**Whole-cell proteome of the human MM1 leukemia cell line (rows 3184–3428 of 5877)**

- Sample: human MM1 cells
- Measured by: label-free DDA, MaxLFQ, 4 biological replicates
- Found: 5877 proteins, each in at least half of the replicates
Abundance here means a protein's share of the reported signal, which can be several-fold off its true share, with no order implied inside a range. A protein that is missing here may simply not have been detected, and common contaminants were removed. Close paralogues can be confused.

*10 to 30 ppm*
Gene,Protein id
ABHD11,Q8NFV4
ABRAXAS2,Q15018
ADGRE5,P48960
AGMAT,Q9BSE5
AGTRAP,Q6RW13
AKAP8L,Q9ULX6
AKR1C1,Q04828
ALG3,Q92685
ANAPC2,Q9UJX6
ANAPC5,Q9UJX4
ANKFY1,Q9P2R3
ANKLE2,Q86XL3
ANKRD27,Q96NW4
APOBEC3C,Q9NRW3
ARID1B,Q8NFD5
ARL6IP4,Q66PJ3
ASAP1,Q9ULH1
ASCC2,Q9H1I8
ASL,P04424
ATP11B,Q9Y2G3
ATP6AP2,O75787
ATRX,P46100
BACC1,Q8IXM2
BECN1,Q14457
BRD2,P25440
BRI3BP,Q8WY22
BST2,Q10589
BUD31,P41223
C11orf68,Q9H3H3
C8orf33,Q9H7E9
CAMSAP1,Q5T5Y3
CCDC137,Q6PK04
CD2BP2,O95400
CD99L2,Q8TCZ2
CDC123,O75794
CDC16,Q13042
CENPC,Q03188
CEP57,Q86XR8
CKS1B,P61024
CLPTM1L,Q96KA5
CNOT11,Q9UKZ1
CNTRL,Q7Z7A1
COA4,Q9NYJ1
COG4,Q9H9E3
COG5,Q9UP83
COMMD10,Q9Y6G5
COMMD5,Q9GZQ3
COMMD8,Q9NX08
CPQ,Q9Y646
CPSF4,O95639
CRACR2A,Q9BSW2
CRELD2,Q6UXH1
CST7,O76096
DBR1,Q9UK59
DCTD,P32321
DCTN3,O75935
DHPS,P49366
DHRS4,Q9BTZ2
DNAJC10,Q8IXB1
DNAJC19,Q96DA6
DUSP23,Q9BVJ7
ECI2,O75521
EIF4EBP1,Q13541
EMILIN2,Q9BXX0
EP400,Q96L91
ERBIN,Q96RT1
ESF1,Q9H501
EXOSC2,Q13868
F5H0B0,F5H0B0
FAAH,O00519
FADD,Q13158
FADS1,O60427
FAHD1,Q6P587
FAM3C,Q92520
FDXR,P22570
FECH,P22830
FHL1,Q13642
FKBP9,O95302
FNDC3B,Q53EP0
GFUS,Q13630
GLMN,Q92990
GNPDA1,P46926
GOLGA5,Q8TBA6
GOSR1,O95249
GPAA1,O43292
GPATCH4,Q5T3I0
GPCPD1,Q9NPB8
GPX7,Q96SL4
GTF2E1,P29083
GTF3C2,Q8WUA4
GTF3C3,Q9Y5Q9
HECTD1,Q9ULT8
HMGN2,P05204
HOOK3,Q86VS8
HSBP1,O75506
HTRA2,O43464
IAH1,Q2TAA2
INPP5B,P32019
INTS14,Q96SY0
INTS9,Q9NV88
IRAK4,Q9NWZ3
IRGQ,Q8WZA9
ITGA7,Q13683
JAGN1,Q8N5M9
KAT7,O95251
KAT8,Q9H7Z6
KDM2A,Q9Y2K7
KEAP1,Q14145
KIF13B,Q9NQT8
KIF22,Q14807
KLHDC7B,Q96G42
KMT2D,O14686
LAMTOR2,Q9Y2Q5
LAT2,Q9GZY6
LDAH,Q9H6V9
LEMD3,Q9Y2U8
LRSAM1,Q6UWE0
LSS,P48449
LYPLAL1,Q5VWZ2
LYRM7,Q5U5X0
LZTFL1,Q9NQ48
MAP2K3,P46734
MAPK3,P27361
MBLAC2,Q68D91
METTL1,Q9UBP6
METTL26,Q96S19
MIF4GD,A9UHW6
MKRN2,Q9H000
MOV10,Q9HCE1
MPHOSPH8,Q99549
MROH1,Q8NDA8
MRPL42,Q9Y6G3
MRPL43,Q8N983
MRPL45,Q9BRJ2
MRPL58,Q14197
MRPS18B,Q9Y676
MSI2,Q96DH6
NAGK,Q9UJ70
NDC1,Q9BTX1
NDUFAF1,Q9Y375
NDUFAF3,Q9BU61
NDUFB3,O43676
NGDN,Q8NEJ9
NME3,Q13232
NMRAL1,Q9HBL8
NOL7,Q9UMY1
NOL9,Q5SY16
NOM1,Q5C9Z4
NOP9,Q86U38
NSMAF,Q92636
ORC3,Q9UBD5
OXR1,Q8N573
PCYOX1,Q9UHG3
PINX1,Q96BK5
PLEKHO2,Q8TD55
PNKP,Q96T60
POGLUT1,Q8NBL1
POLE4,Q9NR33
POLR1D,Q9Y2S0
POLR1F,Q3B726
POLR2J/POLR2J2/POLR2J3,P52435
POLR3A,O14802
POLRMT,O00411
PPCS,Q9HAB8
PPIL2,Q13356
PPIL3,Q9H2H8
PPM1B,O75688
PRCC,Q92733
PRKACA,P17612
PRPF38A,Q8NAV1
PRPSAP1,Q14558
PTP4A2,Q12974
PUM2,Q8TB72
PURA,Q00577
RAB5B,P61020
RASA1,P20936
RB1,P06400
RBM19,Q9Y4C8
RBM33,Q96EV2
RBM5,P52756
RCC1L,Q96I51
RCL1,Q9Y2P8
RDH11,Q8TC12
RILPL2,Q969X0
RNF126,Q9BV68
RPL26L1,Q9UNX3
RPTOR,Q8N122
RPUSD2,Q8IZ73
RRAGC,Q9HB90
RTN4IP1,Q8WWV3
RUNX2,Q13950
SAP130,Q9H0E3
SCO1,O75880
SDSL,Q96GA7
SEC24A,O95486
SEC24B,O95487
SFSWAP,Q12872
SLBP,Q14493
SLC33A1,O00400
SLC7A1,P30825
SNF8,Q96H20
SNX18,Q96RF0
SPCS1,Q9Y6A9
SRA1,Q9HD15
SRBD1,Q8N5C6
SRP19,P09132
STAG1,Q8WVM7
STK39,Q9UEW8
STRN4,Q9NRL3
STX18,Q9P2W9
STX8,Q9UNK0
SYNRG,Q9UMZ2
SZRD1,Q7Z422
TACO1,Q9BSH4
TCF25,Q9BQ70
TDP1,Q9NUW8
TFB2M,Q9H5Q4
TIMELESS,Q9UNS1
TK1,K7ERV3
TLK2,Q86UE8
TMT1A,Q9H8H3
TNPO2,O14787
TRA2A,Q13595
TRABD,Q9H4I3
TRAF2,Q12933
TRAPPC11,Q7Z392
TRAPPC12,Q8WVT3
TRAPPC5,Q8IUR0
TSC22D4,Q9Y3Q8
TSTD1,Q8NFU3
TTI1,O43156
UBE2E2,Q96LR5
UBE2Q1,Q7Z7E8
UBE3C,Q15386
UPF3B,Q9BZI7
USP13,Q92995
UTP3,Q9NQZ2
VAMP3,Q15836
VARS2,Q5ST30
VPS13A,Q96RL7
WBP2,Q969T9
XPC,Q01831
XPO6,Q96QU8
ZBTB7A,O95365
ZFP91,Q96JP5